PPWD1 – Peptidylprolyl isomerase domain and WD repeat-containing protein 1 in Homo sapiens [Q96BP3] (entries 1 to 285 of 570)

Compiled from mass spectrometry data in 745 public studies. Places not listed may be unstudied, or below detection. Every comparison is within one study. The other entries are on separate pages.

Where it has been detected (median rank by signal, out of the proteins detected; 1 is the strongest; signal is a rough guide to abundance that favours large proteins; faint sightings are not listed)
- LM3 cells	no. 530 of 5300 (1 study)
- HFFF-TERT fibroblasts (Homo sapiens with human cytomegalovirus)	no. 740 of 5800 (1 study)
- embryoid bodies	no. 900 of 7200 (1 study)
- osteosarcoma cells	no. 920 of 7100 (1 study)
- Panc 10.05 cells	no. 890 of 5500 (1 study)
- cervical squamous cell carcinoma cells	no. 980 of 6300 (1 study)
- cultured breast cell line	no. 1000 of 6900 (1 study)
- SNU-C5 cells (Homo sapiens with Escherichia coli)	no. 1200 of 9100 (1 study)
- SNU-C5 cells	no. 1200 of 8000 (1 study)
- MEL202 R625G-DEG cells	no. 1200 of 7900 (1 study)
- NALM-6 cells	no. 1200 of 8100 (1 study)
- LM2 cells	no. 1200 of 7400 (1 study)
- LPS141 cells	no. 1100 of 6600 (1 study)
- RC-K8 cells	no. 1200 of 7800 (1 study)
- B cells	no. 970 of 4900 (2 studies, 600 to 1300)
- skin-derived mast cells	no. 920 of 4100 (1 study)
- D283 Med cells	no. 1500 of 9600 (1 study)
- T-ALL cells	no. 1300 of 7500 (1 study)
- iPSC-derived neuronal cells	no. 1300 of 7600 (1 study)
- OCI-Ly1 cells	no. 1400 of 7900 (1 study)
- GSC456 glioblastoma stem cells	no. 1400 of 7000 (1 study)
- naive T cells	no. 1200 of 5400 (1 study)
- Hep3B2.1-7 cells	no. 1400 of 6600 (1 study)
- A549 cells (Homo sapiens with Simian adenovirus Y25 with Severe acute respiratory syndrome coronavirus 2)	no. 1300 of 6400 (1 study)
- SNU-423 cells	no. 1400 of 6600 (1 study)
- giant cell tumor of bone cells	no. 1400 of 7000 (1 study)
- stem cell-derived cerebral organoids	no. 1300 of 5600 (1 study)
- memory T cells	no. 1300 of 5500 (1 study)
- A2780 cells	no. 1500 of 7600 (2 studies, 1500 to 1600)
- JJN-3 cells	no. 1600 of 8400 (1 study)
- 143B cells	no. 1200 of 4500 (1 study)
- NCI-H929 cells	no. 1600 of 8500 (1 study)
- KBM-7 cells	no. 1600 of 7500 (1 study)
- Flp-In T-REx 293 cells	no. 1700 of 8300 (1 study)
- NCI-H1568 cells	no. 1600 of 7200 (1 study)
- SW1990 cells	no. 1600 of 7000 (1 study)
- A673 cells	no. 1500 of 5900 (2 studies, 1200 to 1800)
- embryonic stem cells	no. 1600 of 7200 (5 studies, 800 to 2500)
- brain endothelial cells	no. 1800 of 8500 (1 study)
- CD34+ hematopoietic stem/progenitor cells	no. 1600 of 7000 (1 study)
- KM12L4a cells	no. 1500 of 5600 (1 study)
- peripheral blood mononuclear cells	no. 1500 of 6100 (4 studies, 940 to 3600)
- TIG-3 cells	no. 1600 of 6700 (1 study)
- hESC-derived organoids	no. 1700 of 7200 (1 study)
- bone marrow mesenchymal stem cells	no. 1700 of 7100 (1 study)
- U1 cells (Homo sapiens with Human immunodeficiency virus 1)	no. 1600 of 6400 (1 study)
- CD4+CCR6+ T cells	no. 1400 of 5000 (1 study)
- iPSC-derived neural cells	no. 1900 of 8300 (1 study)
- MOLT-4 cells	no. 1500 of 5600 (2 studies, 1500 to 1600)
- GP2d cells	no. 1600 of 6200 (1 study)
- fibroblasts (Homo sapiens with Human betaherpesvirus 5)	no. 1700 of 6900 (1 study)
- MIA PaCa-2 cells	no. 1600 of 6100 (9 studies, middle half 1100 to 1900)
- SK-MEL-28 cells	no. 2200 of 11000 (1 study)
- aortic endothelial cells	no. 1900 of 8600 (1 study)
- TEX cells	no. 1700 of 6800 (1 study)
- ovarian clear cell carcinoma cells	no. 1700 of 6100 (1 study)
- naive pluripotent stem cells	no. 1400 of 4300 (1 study)
- myotubes	no. 1500 of 4800 (1 study)
- kidney endothelial cells	no. 2000 of 8500 (1 study)
- cultured cancer cells	no. 2000 of 8300 (1 study)
- lung endothelial cells	no. 2000 of 8500 (1 study)
- K029A cells	no. 1800 of 6600 (1 study)
- cancer cell lines	no. 1800 of 6900 (2 studies, 1200 to 2500)
- mesangial cells	no. 1800 of 6800 (1 study)
- mammary epithelial and breast cancer cell lines	no. 1400 of 4300 (1 study)
- pleura	no. 1700 of 5500 (1 study)
- HaCaT cells (Homo sapiens with Human alphaherpesvirus 1)	no. 1700 of 5800 (1 study)
- HLE-B3 cells	no. 1600 of 4600 (1 study)
- 293T cells (Homo sapiens with Severe acute respiratory syndrome coronavirus 2)	no. 2000 of 7600 (1 study)
- RKO cells	no. 1800 of 5900 (7 studies, 1100 to 2900)
- lymphoma cell lines	no. 2200 of 9100 (1 study)
- BT-549 cells	no. 2000 of 7000 (3 studies, 1400 to 2500)
- tumor pericytes	no. 1700 of 5600 (1 study)
- RPMI-8226 cells	no. 1800 of 6200 (2 studies, 1700 to 2000)
- liver endothelial cells	no. 2200 of 8400 (1 study)
- cardiac endothelial cells	no. 2200 of 8400 (1 study)
- K562 cells	no. 1900 of 6200 (20 studies, middle half 1500 to 2100)
- GAMG cells	no. 2000 of 7000 (2 studies, 1900 to 2100)
- luminal progenitor cells	no. 1800 of 5800 (1 study)
- HFFF2 cells (Homo sapiens with Human betaherpesvirus 5)	no. 2000 of 6800 (1 study)
- fibroblasts (Homo sapiens with Murine respirovirus)	no. 2100 of 7300 (1 study)
- 1BR3-hTERT cells	no. 2100 of 7400 (1 study)
- PNT1A cells	no. 1800 of 5300 (1 study)
- T2 cells	no. 1700 of 4700 (1 study)
- 293T cells	no. 1800 of 5400 (2 studies, 1600 to 1900)
- LP-1 cells	no. 2200 of 8100 (1 study)
- pancreatic cancer cells	no. 1900 of 6300 (3 studies, 1500 to 2500)
- A-498 cells	no. 2100 of 7400 (1 study)
- fibroblasts (Homo sapiens with human cytomegalovirus)	no. 2000 of 6600 (1 study)
- LS180 cells	no. 2600 of 11000 (1 study)
- T24 cells	no. 2200 of 7700 (2 studies, 1300 to 3000)
- osteoblasts	no. 2100 of 7100 (1 study)
- H460 cells	no. 2000 of 6500 (1 study)
- Ewing sarcoma xenograft tumors (Homo sapiens with Mus musculus)	no. 1900 of 5600 (1 study)
- HPAC cells	no. 1900 of 6100 (1 study)
- Huh7 cells (Homo sapiens with Severe acute respiratory syndrome coronavirus 2)	no. 2200 of 7600 (1 study)
- HaCaT cells	no. 2100 of 7100 (4 studies, 1700 to 3400)
- induced pluripotent stem cells	no. 2200 of 7700 (15 studies, middle half 1800 to 2800)
- foreskin fibroblasts	no. 2100 of 7200 (1 study)
- Ewing sarcoma cells	no. 2200 of 7300 (1 study)
- HEK293 cells	no. 2100 of 6800 (36 studies, middle half 1700 to 2700)
- NCI-H23 cells	no. 2000 of 6100 (2 studies, 1800 to 2200)
- trophectoderm-like cells	no. 2400 of 8600 (1 study)
- SU.86.86 cells	no. 2300 of 7900 (1 study)
- Huh7 cells (Homo sapiens with SARS coronavirus)	no. 2100 of 6500 (1 study)
- HT-1080 cells	no. 2300 of 8200 (3 studies, 2300 to 2700)
- 1321N1 cells	no. 2700 of 11000 (1 study)
- CD3+ T cells	no. 1400 of 3100 (1 study)
- HPAF-II cells	no. 1800 of 4900 (1 study)
- KYSE-270 cells	no. 2300 of 8300 (1 study)
- Huh7 cells (Homo sapiens with MERS coronavirus)	no. 2100 of 6900 (1 study)
- Mast97 cells	no. 2400 of 8700 (1 study)
- MDA-MB-231-LM2 cells	no. 2000 of 5600 (1 study)
- Capan-2 cells	no. 1800 of 4900 (1 study)
- HAP1 cells	no. 2200 of 7100 (10 studies, middle half 1500 to 3100)
- blood outgrowth endothelial cells	no. 2400 of 8300 (1 study)
- conventional CD4+ T cells	no. 1400 of 3000 (1 study)
- SiHa cells (Homo sapiens with Human papillomavirus type 16)	no. 1700 of 3900 (1 study)
- HMC3 cells	no. 2400 of 8100 (2 studies, 1300 to 3500)
- lentoid bodies	no. 2500 of 8700 (1 study)
- MFM223 and MDA-MB-231 cells	no. 2200 of 6900 (1 study)
- A549-hACE2 cells (Homo sapiens with Severe acute respiratory syndrome coronavirus 2)	no. 2200 of 6700 (1 study)
- Ishikawa cells	no. 2000 of 5400 (2 studies, 1300 to 2600)
- N/TERT-1 keratinocytes	no. 2200 of 6900 (1 study)
- A549-hACE2 cells	no. 2200 of 6700 (1 study)
- neural progenitor cells	no. 2300 of 7300 (3 studies, 2000 to 2600)
- CD4+ T cells	no. 2400 of 7700 (3 studies, 1700 to 2500)
- Jurkat cells	no. 2200 of 6500 (13 studies, middle half 1900 to 2700)
- A375 cells	no. 2100 of 6000 (13 studies, middle half 1600 to 2500)
- regulatory T cells	no. 1500 of 3100 (1 study)
- DU145 cells	no. 2100 of 6200 (2 studies, 1700 to 2600)
- SW1463 cells	no. 2500 of 8600 (1 study)
- testis	no. 2100 of 5700 (1 study)
- KM12SM cells	no. 2200 of 6700 (1 study)
- medulloblastoma	no. 2400 of 7700 (2 studies, 2200 to 2600)
- CD4+ CAR-T cells	no. 2000 of 5100 (1 study)
- iPSC-derived astrocytes (Homo sapiens with JC polyomavirus)	no. 2400 of 7600 (1 study)
- nasal mucosa	no. 1700 of 4000 (1 study)
- PSN1 cells	no. 2600 of 8900 (1 study)
- induced regulatory T cells	no. 1600 of 3500 (1 study)
- HFFF2 cells	no. 2300 of 6700 (1 study)
- OVCAR-8 cells	no. 2200 of 6300 (2 studies, 1100 to 3300)
- Hs 578T cells	no. 2100 of 5600 (2 studies, 1900 to 2200)
- neural stem cells	no. 2600 of 8400 (2 studies, 2500 to 2600)
- HEK293T cells	no. 2200 of 6000 (34 studies, middle half 1700 to 2300)
- SW480 cells	no. 2300 of 6900 (7 studies, 1900 to 3400)
- chronic lymphocytic leukemia cells	no. 1700 of 3800 (3 studies, 1300 to 2300)
- CHME3 cells	no. 1700 of 3800 (1 study)
- choroid plexus organoids	no. 2200 of 6300 (1 study)
- renal proximal tubular epithelial cells	no. 2500 of 7500 (1 study)
- MAST109 cells	no. 2700 of 8700 (1 study)
- MEG-01 cells	no. 2400 of 7400 (1 study)
- double-positive cells	no. 2200 of 5800 (1 study)
- Calu-3 cells (Homo sapiens with Severe acute respiratory syndrome coronavirus 2)	no. 2500 of 7400 (3 studies, 2000 to 3800)
- low-grade serous ovarian cancer cells	no. 1700 of 3400 (1 study)
- pancreatic tumor	no. 2600 of 8200 (2 studies, 2200 to 3000)
- HFFF-TERT fibroblasts (Homo sapiens with Human betaherpesvirus 5)	no. 2400 of 7000 (2 studies)
- olfactory neuroepithelial cells	no. 1600 of 2900 (1 study)
- HEK293T cells (Homo sapiens with Severe acute respiratory syndrome coronavirus 2)	no. 2100 of 5200 (1 study)
- THP-1 macrophages (Homo sapiens with Vaccinia virus)	no. 2400 of 7200 (1 study)
- JeKo-1 cells	no. 2100 of 5500 (1 study)
- H1299 cells	no. 2500 of 7500 (2 studies, 2300 to 2700)
- HCCLM3 cells	no. 2200 of 5800 (1 study)
- MM.1S cells	no. 2300 of 6400 (6 studies, 1500 to 3100)
- BT-20 cells	no. 2600 of 8100 (1 study)
- OPM-2 cells	no. 2600 of 8100 (1 study)
- MCF7 and T47D cells	no. 2500 of 7400 (1 study)
- mobilized peripheral blood CD34+ cells	no. 2700 of 8300 (1 study)
- MCF-7 cells	no. 2400 of 6600 (17 studies, middle half 1900 to 2700)
- renal proximal tubular epithelial cells (Homo sapiens with BK polyomavirus)	no. 2600 of 7500 (1 study)
- DAOY cells	no. 2300 of 5900 (2 studies, 1800 to 2700)
- medulloblastoma tumor	no. 2700 of 8300 (1 study)
- LS1034 cells	no. 2600 of 7900 (1 study)
- pelvis	no. 2200 of 5400 (1 study)
- U251 cells	no. 2400 of 6600 (2 studies, 2000 to 2900)
- tumor	no. 2400 of 6200 (1 study)
- urothelial cells	no. 2600 of 7500 (1 study)
- urothelial cells (Homo sapiens with BK polyomavirus)	no. 2600 of 7500 (1 study)
- Caco-2 cells	no. 2200 of 5200 (5 studies, 1600 to 3000)
- Huh7 cells	no. 2600 of 7500 (8 studies, middle half 2200 to 3000)
- fibroblasts	no. 2500 of 7000 (4 studies, 2000 to 3100)
- KG-1a cells	no. 2300 of 6000 (1 study)
- neurons	no. 2300 of 5800 (1 study)
- AsPC-1 cells	no. 2200 of 5300 (2 studies, 2100 to 2300)
- Burkitt lymphoma tumor	no. 2100 of 4900 (1 study)
- THP-1 cells	no. 2300 of 5900 (13 studies, middle half 1700 to 2600)
- PANC-1 cells	no. 2600 of 7200 (4 studies, 1300 to 3400)
- iPSC-derived microglia	no. 2500 of 6700 (2 studies, 2400 to 2600)
- U2OS cells	no. 2200 of 5200 (18 studies, middle half 1700 to 2800)
- SUM159PT cells	no. 2300 of 5600 (5 studies, 1600 to 2600)
- KCNR cells	no. 2900 of 8700 (1 study)
- iPSC-derived endothelial cells	no. 2500 of 6700 (1 study)
- thymus	no. 1700 of 3100 (1 study)
- bone marrow plasma cells	no. 2200 of 4900 (2 studies, 1600 to 2700)
- MD55A3 cells	no. 2700 of 7700 (1 study)
- cancer-associated fibroblasts	no. 2500 of 6700 (2 studies, 2000 to 3100)
- T-REx-293 cells	no. 2600 of 7100 (2 studies, 2100 to 3100)
- SIG-M5 cells	no. 2400 of 5800 (1 study)
- Ramos cells	no. 2300 of 5500 (4 studies, 1900 to 3300)
- proximal tubular epithelial cells	no. 2500 of 6400 (1 study)
- pluripotent stem cells	no. 2300 of 5600 (1 study)
- gastric cancer cell lines	no. 2700 of 7500 (1 study)
- MDA-MB-468 cells	no. 2500 of 6700 (3 studies, 2000 to 2900)
- Flp-In 293 cells	no. 2700 of 7700 (1 study)
- ventricular zone	no. 1600 of 2600 (1 study)
- KGN cells	no. 2000 of 4100 (1 study)
- SW620 cells	no. 2600 of 6700 (4 studies, 1600 to 3500)
- NB1 cells	no. 2900 of 8300 (2 studies, 2000 to 3800)
- pericytes	no. 2500 of 6500 (1 study)
- A549 cells (Homo sapiens with Influenza A virus)	no. 2700 of 7100 (4 studies, 2000 to 3400)
- activated CD4+ T cells	no. 1900 of 3400 (1 study)
- HCT116 cells	no. 2400 of 6000 (25 studies, middle half 2200 to 2700)
- acute myeloid leukemia cells	no. 2100 of 4300 (1 study)
- A549-ACE2 cells	no. 2400 of 5700 (3 studies, 2200 to 3300)
- AML cells	no. 2400 of 5800 (4 studies, 1500 to 3500)
- 22Rv1 cells	no. 2400 of 6000 (5 studies, 1800 to 3100)
- HFFF-TERT fibroblasts	no. 2600 of 6900 (2 studies, 2600 to 2700)
- HPNE cells	no. 2200 of 4900 (1 study)
- A431 cells	no. 2800 of 8000 (2 studies, 1700 to 4000)
- THP-1 macrophages	no. 2400 of 5500 (5 studies, 1600 to 3000)
- A549 cells	no. 2700 of 7100 (20 studies, middle half 2500 to 3100)
- U937 cells	no. 2300 of 5400 (6 studies, 1200 to 3200)
- Merkel cell carcinoma xenograft tumor (Homo sapiens with Mus musculus)	no. 3300 of 11000 (1 study)
- imBMEP-A cells	no. 1900 of 3500 (1 study)
- OCI-AML2 cells	no. 2300 of 5200 (2 studies, 2100 to 2500)
- mesenchymal stem cells	no. 2700 of 6900 (2 studies, 2400 to 3000)
- H9 embryonic stem cells	no. 2200 of 4600 (1 study)
- SH-SY5Y cells	no. 2800 of 7500 (11 studies, middle half 2300 to 3100)
- EA.hy926 cells	no. 2900 of 7900 (2 studies, 2500 to 3200)
- EOL-1 cells	no. 2500 of 5900 (1 study)
- SKOV3-IP1 cells	no. 2600 of 6300 (1 study)
- A549-ACE2 cells (Homo sapiens with Severe acute respiratory syndrome coronavirus 2)	no. 2400 of 5700 (3 studies, 2200 to 3500)
- MDA-MB-231 cells	no. 2300 of 5100 (27 studies, middle half 1400 to 2800)
- telencephalic organoids	no. 2500 of 5900 (1 study)
- breast	no. 2500 of 5900 (1 study)
- Caco-2 cells (Homo sapiens with Severe acute respiratory syndrome coronavirus 2)	no. 2300 of 4900 (3 studies, 1700 to 3400)
- SW480 and SW620 cells	no. 2000 of 3700 (1 study)
- liver sinusoidal endothelial cells	no. 2700 of 6800 (1 study)
- KG-1 cells	no. 2500 of 6000 (1 study)
- KM12C cells	no. 2700 of 6800 (1 study)
- ARPE-19 cells	no. 2700 of 6600 (2 studies, 2200 to 3100)
- iPSC-derived midbrain progenitor cells	no. 2700 of 6700 (1 study)
- kidney tubular epithelial cells	no. 3200 of 9200 (1 study)
- DLD-1 cells	no. 2200 of 4600 (7 studies, 1000 to 3400)
- HepG2 cells	no. 2800 of 7200 (15 studies, middle half 2200 to 3100)
- SCC13 cells	no. 2200 of 4400 (1 study)
- neuroblastoma cells	no. 2000 of 3800 (1 study)
- SK-N-BE(2) cells	no. 2700 of 6600 (2 studies, 2600 to 2800)
- patient-derived tumoroids	no. 2700 of 6600 (1 study)
- HFFF-TERT fibroblasts (Homo sapiens with Vaccinia virus)	no. 2800 of 6900 (2 studies, 2700 to 2900)
- HEK293 Flp-In cells	no. 3100 of 8400 (1 study)
- blood neutrophils	no. 2300 of 4700 (2 studies, 1900 to 2700)
- Patu-T cells	no. 1800 of 2800 (1 study)
- cerebral organoids	no. 2700 of 6500 (6 studies, 2300 to 3500)
- colon cancer cells	no. 2600 of 6100 (1 study)
- iPSC-derived macrophages	no. 3200 of 9100 (1 study)
- HEL92.1.7 cells	no. 2600 of 5800 (1 study)
- CD8+ T cells	no. 1700 of 2600 (1 study)
- pericytes (Homo sapiens with Human immunodeficiency virus 1 with Severe acute respiratory syndrome coronavirus 2)	no. 2700 of 6500 (1 study)
- H441 cells	no. 2900 of 7600 (3 studies, 1400 to 3300)
- OE33 cells	no. 2500 of 5500 (1 study)
- NCI-H2030 cells	no. 2500 of 5600 (2 studies, 2300 to 2800)
- Calu-3 cells	no. 2900 of 7400 (2 studies, 2000 to 3800)
- U-87 MG cells	no. 3000 of 7900 (2 studies, 3000 to 3100)
- SD-1 cells	no. 2600 of 5700 (1 study)
- LNCaP AI cells	no. 2800 of 6700 (1 study)
- iPSC-derived myoblasts	no. 2600 of 5700 (1 study)
- MOLM-13 cells	no. 2600 of 5800 (3 studies, 1700 to 3100)
- C-28/I2 cells	no. 2100 of 3800 (1 study)
- HUVEC	no. 3000 of 7500 (4 studies, 1700 to 4000)
- QBI-293 cells	no. 2900 of 7000 (1 study)
- A375R cells	no. 2600 of 5600 (1 study)
- leukemic stem/progenitor cells	no. 3100 of 7800 (1 study)
- glioma stem cells	no. 2900 of 7000 (3 studies, 2200 to 3300)
- iPSC-derived retinal pigment epithelium	no. 3000 of 7600 (1 study)
- NCI-H660 cells	no. 3400 of 9500 (1 study)
- HMy2.C1R cells	no. 3100 of 7700 (1 study)
- RS4;11 cells	no. 2700 of 5800 (1 study)
- ME-1 cells	no. 2700 of 5800 (1 study)
- RD cells	no. 3100 of 7700 (2 studies, 2600 to 3500)
- LGG275 astrocytoma cells	no. 2500 of 5300 (1 study)
- skull	no. 2500 of 5100 (1 study)
- SK-MEL-2 cells	no. 2800 of 6600 (1 study)
- MV4-11 cells	no. 2900 of 7000 (4 studies, 2700 to 3300)
- colon mucosa	no. 2500 of 4900 (1 study)